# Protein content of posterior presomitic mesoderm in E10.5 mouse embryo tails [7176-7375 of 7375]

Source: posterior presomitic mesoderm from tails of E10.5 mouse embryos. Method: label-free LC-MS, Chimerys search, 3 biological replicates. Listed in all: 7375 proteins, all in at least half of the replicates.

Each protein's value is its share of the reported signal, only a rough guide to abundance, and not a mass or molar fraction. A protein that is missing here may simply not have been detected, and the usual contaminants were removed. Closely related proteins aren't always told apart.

rank	symbol	protein	share (ppm)	found in
7176	Rab27a	Putative uncharacterized protein	0.43	2/3
7177	Cox10	Protoheme IX farnesyltransferase, mitochondrial	0.42	3/3
7178	Atrn	Attractin	0.42	2/3
7179	Arhgef10l	Rho guanine nucleotide exchange factor 10-like protein	0.42	3/3
7180	Trappc10	Trafficking protein particle complex subunit 10	0.42	2/3
7181	Qpctl	Glutaminyl-peptide cyclotransferase-like protein	0.42	2/3
7182	Dpagt1	UDP-N-acetylglucosamine--dolichyl-phosphate N-acetylglucosaminephosphotransferase	0.42	2/3
7183	Tmem186	Transmembrane protein 186	0.42	2/3
7184	Mapk11	Mitogen-activated protein kinase	0.42	2/3
7185	Asxl2	Asxl2 protein	0.41	3/3
7186	Foxo3	Forkhead box protein O3	0.41	3/3
7187	Stk11ip	Serine/threonine-protein kinase 11-interacting protein	0.41	3/3
7188	Yae1d1	Essential protein Yae1 N-terminal domain-containing protein	0.41	2/3
7189	Tgfbrap1	Transforming growth factor-beta receptor-associated protein 1	0.41	2/3
7190	D2hgdh	D-2-hydroxyglutarate dehydrogenase, mitochondrial	0.41	3/3
7191	Cd44	CD44 antigen	0.41	2/3
7192	Spag1	Sperm-associated antigen 1	0.41	2/3
7193	Stk35	Serine/threonine-protein kinase 35	0.41	3/3
7194	Pi4k2b	Phosphatidylinositol 4-kinase type 2-beta	0.4	2/3
7195	Ap5z1	AP-5 complex subunit zeta-1	0.4	3/3
7196	Rap2a	Ras-related protein Rap-2a	0.4	2/3
7197	Msl3	MSL complex subunit 3	0.4	2/3
7198	Idua	Putative uncharacterized protein	0.4	2/3
7199	Fgfr1op2	FGFR1 oncogene partner 2 homolog	0.4	2/3
7200	Trmt13	tRNA:m(4)X modification enzyme TRM13 homolog	0.39	2/3
7201	Map3k1	Mitogen-activated protein kinase kinase kinase 1	0.39	2/3
7202	Mapkbp1	Mitogen-activated protein kinase-binding protein 1	0.39	2/3
7203	Znrf1	E3 ubiquitin-protein ligase ZNRF1	0.39	3/3
7204	Katnbl1	KATNB1-like protein 1	0.39	3/3
7205	Ehhadh	Peroxisomal bifunctional enzyme	0.39	3/3
7206	P3h2	Prolyl 3-hydroxylase 2	0.39	3/3
7207	Mark4	MAP/microtubule affinity-regulating kinase 4	0.39	2/3
7208	Cdr2	Cerebellar degeneration-related protein 2	0.38	3/3
7209	Rmnd1	Required for meiotic nuclear division protein 1 homolog	0.38	3/3
7210	Wdcp	WD repeat and coiled-coil-containing protein	0.38	2/3
7211	Stk16	Serine/threonine-protein kinase 16	0.38	2/3
7212	Sos2	Son of sevenless homolog 2	0.38	2/3
7213	Plekha2	Pleckstrin homology domain-containing family A member 2	0.38	3/3
7214	Rfxap	Regulatory factor X-associated protein	0.38	2/3
7215	Prdm15	PR domain zinc finger protein 15	0.38	2/3
7216	Six1	Putative uncharacterized protein	0.38	2/3
7217	Mcrip2	MAPK regulated corepressor interacting protein 2	0.37	2/3
7218	C9orf72	Guanine nucleotide exchange factor C9orf72 homolog	0.37	2/3
7219	Sidt2	SID1 transmembrane family member 2	0.37	3/3
7220	Usp6nl	USP6 N-terminal-like protein	0.37	2/3
7221	Suox	Sulfite oxidase, mitochondrial	0.37	2/3
7222	Mettl18	Histidine protein methyltransferase 1 homolog	0.37	2/3
7223	Trim11	E3 ubiquitin-protein ligase TRIM11	0.37	3/3
7224	Bltp3b	Bridge-like lipid transfer protein family member 3B	0.37	2/3
7225	Cep89	Centrosomal protein of 89 kDa	0.37	3/3
7226	Ndst1	Bifunctional heparan sulfate N-deacetylase/N-sulfotransferase 1	0.36	2/3
7227	Zfp866	Zinc finger protein 866	0.36	2/3
7228	Cyth3	MKIAA4241 protein	0.36	2/3
7229	Esco2	N-acetyltransferase ESCO2	0.36	3/3
7230	Net1	Neuroepithelial cell-transforming gene 1 protein	0.36	2/3
7231	Srl	Sarcalumenin	0.36	2/3
7232	Dock8	Dedicator of cytokinesis 8	0.36	3/3
7233	Ttc17	Tetratricopeptide repeat protein 17	0.36	2/3
7234	Vsig10	V-set and immunoglobulin domain-containing protein 10	0.36	2/3
7235	Rnf34	E3 ubiquitin-protein ligase RNF34	0.36	2/3
7236	Cd38	Cd38 protein	0.36	2/3
7237	Slc27a1	Long-chain fatty acid transport protein 1	0.36	3/3
7238	Togaram1	Fam179b protein	0.36	3/3
7239	Znf507	Zinc finger protein 507	0.36	2/3
7240	Mbnl3	Muscleblind-like protein 3	0.36	2/3
7241	Tnrc6c	Trinucleotide repeat-containing gene 6C protein	0.36	2/3
7242	Gfra3	GDNF family receptor alpha-3	0.36	2/3
7243	Ggt1	Glutathione hydrolase 1 proenzyme	0.36	2/3
7244	Stk10	MKIAA4026 protein	0.35	2/3
7245	Smpdl3a	Cyclic GMP-AMP phosphodiesterase SMPDL3A	0.35	3/3
7246	Taok3	Serine/threonine-protein kinase TAO3	0.35	2/3
7247	Mbnl2	Muscleblind-like protein 2	0.35	2/3
7248	Eeig1	Early estrogen-induced gene 1 protein	0.35	3/3
7249	Rnf123	E3 ubiquitin-protein ligase RNF123	0.35	3/3
7250	Cln5	Bis(monoacylglycero)phosphate synthase CLN5	0.35	2/3
7251	Ccdc71	Coiled-coil domain-containing protein 71	0.34	3/3
7252	Frrs1	Ferric-chelate reductase 1	0.34	2/3
7253	Megf6	Multiple epidermal growth factor-like domains protein 6	0.34	3/3
7254	Padi2	Protein-arginine deiminase type-2	0.34	2/3
7255	Tbc1d16	TBC1 domain family, member 16	0.34	2/3
7256	Hoxd8	Homeobox protein Hox-D8	0.34	3/3
7257	Stim1	Stromal interaction molecule 1	0.34	3/3
7258	Ndst2	Bifunctional heparan sulfate N-deacetylase/N-sulfotransferase 2	0.33	2/3
7259	Tceal1	Transcription elongation factor A protein-like 1	0.33	2/3
7260	Ets1	Protein C-ets-1	0.33	2/3
7261	Pias3	E3 SUMO-protein ligase PIAS3	0.32	2/3
7262	Borcs5	BLOC-1-related complex subunit 5	0.32	3/3
7263	Camkk2	Calcium/calmodulin-dependent protein kinase kinase 2	0.32	2/3
7264	Rdh10	Retinol dehydrogenase 10	0.32	2/3
7265	Spidr	DNA repair-scaffolding protein	0.32	2/3
7266	Slc25a46	Mitochondrial outer membrane protein SLC25A46	0.32	2/3
7267	Itgb3	Integrin beta-3	0.32	2/3
7268	Mterf3	Transcription termination factor 3, mitochondrial	0.32	3/3
7269	Prkg1	cGMP-dependent protein kinase 1	0.32	2/3
7270	Meis1	Homeobox protein Meis1	0.31	2/3
7271	Rab3il1	Guanine nucleotide exchange factor for Rab-3A	0.31	2/3
7272	Tmem115	Putative uncharacterized protein	0.31	2/3
7273	Znf131	Zinc finger protein 131	0.31	2/3
7274	Rab30	Ras-related protein Rab-30	0.31	3/3
7275	Cdyl2	Putative uncharacterized protein	0.31	3/3
7276	Casd1	N-acetylneuraminate (7)9-O-acetyltransferase	0.31	2/3
7277	Slc25a32	Solute carrier family 25 member 32	0.31	2/3
7278	Nudt16	U8 snoRNA-decapping enzyme	0.31	2/3
7279	Dtnb	Dystrobrevin beta	0.31	2/3
7280	Marchf6	E3 ubiquitin-protein ligase MARCHF6	0.3	2/3
7281	Sfxn5	Sideroflexin-5	0.3	2/3
7282	Hdac10	Polyamine deacetylase HDAC10	0.3	2/3
7283	Pomgnt1	Protein O-linked-mannose beta-1,2-N-acetylglucosaminyltransferase 1	0.3	2/3
7284	Hycc1	Hyccin	0.3	3/3
7285	Ngly1	Peptide-N(4)-(N-acetyl-beta-glucosaminyl)asparagine amidase	0.3	2/3
7286	Fut10	GDP-fucose protein O-fucosyltransferase 3	0.3	2/3
7287	Esr1	Estrogen receptor	0.3	2/3
7288	Inpp4a	Type I inositol 3,4-bisphosphate 4-phosphatase	0.29	3/3
7289	Q8K207	Uncharacterized protein C1orf21 homolog	0.29	2/3
7290	Cdc25c	Putative uncharacterized protein	0.29	2/3
7291	Usp45	Ubiquitin carboxyl-terminal hydrolase 45	0.29	2/3
7292	Sik2	Serine/threonine-protein kinase SIK2	0.29	3/3
7293	Myl6b	Myosin light chain 6B	0.29	2/3
7294	Atg9a	Autophagy-related protein 9	0.29	3/3
7295	Tenm3	Odd Oz/ten-m homolog 3 (Drosophila)	0.29	3/3
7296	Sox13	Transcription factor SOX-13	0.29	2/3
7297	Tmod2	Tropomodulin-2	0.29	2/3
7298	Met	Hepatocyte growth factor receptor	0.28	2/3
7299	Acd	Adrenocortical dysplasia	0.28	2/3
7300	MNCb-2990	Uncharacterized protein C14orf119 homolog	0.28	2/3
7301	Cenpm	Centromere protein M	0.28	2/3
7302	Clcn6	Chloride channel protein	0.28	3/3
7303	Tbc1d7	TBC1 domain family member 7	0.28	3/3
7304	Tmem47	Transmembrane protein 47	0.28	3/3
7305	Slc12a6	Solute carrier family 12 member 6	0.28	3/3
7306	Pyroxd1	Pyridine nucleotide-disulfide oxidoreductase domain-containing protein 1	0.28	2/3
7307	Dgke	Diacylglycerol kinase epsilon	0.27	3/3
7308	Rem2	GTP-binding protein REM 2	0.27	2/3
7309	Aspg	60 kDa lysophospholipase	0.27	2/3
7310	Simc1	SUMO-interacting motif-containing protein 1	0.27	3/3
7311	Mks1	FABB proteome-like protein	0.27	3/3
7312	Spg11	Spatacsin	0.26	2/3
7313	Smo	Smoothened	0.26	2/3
7314	Antkmt	Adenine nucleotide translocase lysine N-methyltransferase	0.26	3/3
7315	Rft1	Man(5)GlcNAc(2)-PP-dolichol translocation protein RFT1	0.26	2/3
7316	Dock4	Dedicator of cytokinesis protein 4	0.26	2/3
7317	Mageh1	Melanoma-associated antigen H1	0.26	2/3
7318	Dcaf4	DDB1 and CUL4-associated factor 4	0.26	2/3
7319	Mon1b	Vacuolar fusion protein MON1 homolog B	0.26	2/3
7320	Fam120c	Family with sequence similarity 120, member C	0.26	2/3
7321	Zfp809	Zinc finger protein 809	0.25	2/3
7322	Bgn	Biglycan	0.24	2/3
7323	Frs2	Fibroblast growth factor receptor substrate 2	0.24	2/3
7324	Kctd6	Potassium channel tetramerisation domain containing 6	0.24	3/3
7325	Lrrc8c	Volume-regulated anion channel subunit LRRC8C	0.24	2/3
7326	Lrsam1	E3 ubiquitin-protein ligase LRSAM1	0.24	2/3
7327	Fnip1	Folliculin-interacting protein 1	0.24	2/3
7328	Arf2	ADP-ribosylation factor 2	0.24	2/3
7329	Glrx2	Glrx2 protein	0.24	2/3
7330	Pskh1	Serine/threonine-protein kinase H1	0.23	3/3
7331	Zfp113	MKIAA4229 protein	0.23	2/3
7332	Tmlhe	Trimethyllysine dioxygenase, mitochondrial	0.23	2/3
7333	Haspin	Germ cell-specific gene 2	0.22	2/3
7334	Tnk2	Activated CDC42 kinase 1	0.22	2/3
7335	Trub2	Pseudouridylate synthase TRUB2, mitochondrial	0.22	2/3
7336	St3gal5	Lactosylceramide alpha-2,3-sialyltransferase	0.22	2/3
7337	Coa8	Putative uncharacterized protein	0.22	2/3
7338	Nectin1	Nectin-1	0.21	2/3
7339	Cenpt	Centromere protein T	0.2	2/3
7340	Elk3	ETS domain-containing protein Elk-3	0.2	2/3
7341	Zfp433	Zinc finger protein 433	0.2	2/3
7342	Prkx	Putative uncharacterized protein	0.19	2/3
7343	Abhd5	1-acylglycerol-3-phosphate O-acyltransferase ABHD5	0.19	2/3
7344	Eef2kmt	Protein-lysine N-methyltransferase EEF2KMT	0.19	2/3
7345	Gstt3	Glutathione S-transferase theta-3	0.19	2/3
7346	Trpm7	Transient receptor potential cation channel, subfamily M, member 7	0.19	3/3
7347	LTO1	Oral cancer overexpressed 1, isoform CRA_a	0.19	2/3
7348	Elovl1	Elongation of very long chain fatty acids protein 1	0.19	2/3
7349	Smox	Putative uncharacterized protein	0.18	3/3
7350	Pdp1	[Pyruvate dehydrogenase [acetyl-transferring]]-phosphatase 1, mitochondrial	0.18	2/3
7351	Znf8	Zinc finger protein 8	0.17	2/3
7352	Zfp873	Zinc finger protein 873	0.17	3/3
7353	Faap20	Fanconi anemia core complex-associated protein 20	0.17	2/3
7354	Pycard	Apoptosis-associated speck-like protein containing a CARD	0.17	2/3
7355	Armc5	Armadillo repeat-containing protein 5	0.16	2/3
7356	Tmem147	Transmembrane protein 147	0.16	2/3
7357	Dmac2	Distal membrane-arm assembly complex protein 2	0.16	2/3
7358	Tmem41a	Transmembrane protein 41A	0.16	2/3
7359	Tpst2	Protein-tyrosine sulfotransferase 2	0.16	2/3
7360	Afap1	Actin filament-associated protein 1	0.15	2/3
7361	Hook2	Protein Hook homolog 2	0.15	2/3
7362	Ero1b	ERO1-like beta (S. cerevisiae)	0.15	2/3
7363	Hps5	BLOC-2 complex member HPS5	0.15	2/3
7364	Aste1	Single-strand DNA endonuclease ASTE1	0.14	2/3
7365	Bbs2	BBSome complex member BBS2	0.14	2/3
7366	Znf12	Zinc finger protein 12	0.13	2/3
7367	Cacnb3	Voltage-dependent L-type calcium channel subunit beta-3	0.13	2/3
7368	Bok	Bcl-2-related ovarian killer protein	0.13	2/3
7369	Dip2c	Disco-interacting protein 2 homolog C	0.12	2/3
7370	Snx33	Sorting nexin-33	0.12	2/3
7371	Inf2	Inverted formin-2	0.11	2/3
7372	S1pr1	Sphingosine 1-phosphate receptor 1	0.11	2/3
7373	Kalrn	Kalirin	0.1	2/3
7374	Dap	Death-associated protein 1	0.091	3/3
7375	Plekho1	Pleckstrin homology domain-containing family O member 1	0.085	2/3